Title: YJR015W – Uncharacterized endoplasmic reticulum membrane protein YJR015W in Saccharomyces cerevisiae [P47090]

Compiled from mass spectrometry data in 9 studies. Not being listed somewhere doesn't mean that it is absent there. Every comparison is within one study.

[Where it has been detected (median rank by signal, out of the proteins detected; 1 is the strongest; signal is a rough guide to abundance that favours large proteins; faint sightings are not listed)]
  cultured cells  #2400 of 3700 (4 studies, 1400 to 3100)

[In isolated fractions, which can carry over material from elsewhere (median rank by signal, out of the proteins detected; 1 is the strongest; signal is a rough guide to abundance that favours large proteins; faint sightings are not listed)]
  cultured cells, ER membranes, Elo3 immunoisolation  #570 of 2100 (1 study)
  cultured cells, ER membranes, Rtn1 immunoisolation  #610 of 2300 (1 study)

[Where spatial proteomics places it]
  endoplasmic reticulum  yeast cells

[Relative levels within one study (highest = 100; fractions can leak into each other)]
  fractions of cultured cells: ER membranes, Rtn1 immunoisolation 100, carbonate-washed membranes 18, crude membranes 8, whole 6

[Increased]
  tunicamycin (4 h) vs untreated [wild-type Saccharomyces cerevisiae cells grown in SCD medium]: 4.1× (n=4)
  tunicamycin (2 h) vs untreated [wild-type Saccharomyces cerevisiae cells grown in SCD medium]: 3× (n=4)
  rpn4 deletion vs wild type, both untreated [wild-type Saccharomyces cerevisiae cells grown in SCD medium]: 3.2× (n=4)
  desiccated and rehydrated soluble fraction vs total lysate [clarified lysate of Saccharomyces cerevisiae BY4742 cells from log-phase culture]: 3.4× (n=3)
  8 mM DTT (2 h) vs untreated [whole-cell homogenate of Saccharomyces cerevisiae (strain SSY122) cells grown in SCD medium]: quantified only in DTT (n=3)
  2 ug/ml tunicamycin (3 h) vs untreated [whole-cell homogenate of Saccharomyces cerevisiae (strain SSY122) cells grown in SCD medium]: quantified only in tunicamycin (n=3)

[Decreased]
  2 h glycerol at 37°C vs glucose, wild type [Saccharomyces cerevisiae BY4741 cells]: quantified only in WT glucose (n=4)

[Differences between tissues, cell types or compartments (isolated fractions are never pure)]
  Elo3-isolated ER membranes vs whole cell lysate [Saccharomyces cerevisiae cells expressing Elo3 bait grown in SCD complete medium]: 37× higher (n=3)
  Rtn1-isolated ER membranes vs whole cell lysate [Saccharomyces cerevisiae cells expressing Rtn1 bait grown in SCD complete medium]: 30× higher (n=3)

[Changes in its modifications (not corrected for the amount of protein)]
  S4 phosphorylation (P47090): nitrogen starvation vs exponential growth, wild type [Saccharomyces cerevisiae wild-type cells grown in synthetic dextrose complete medium]: 1.7× lower (n=6)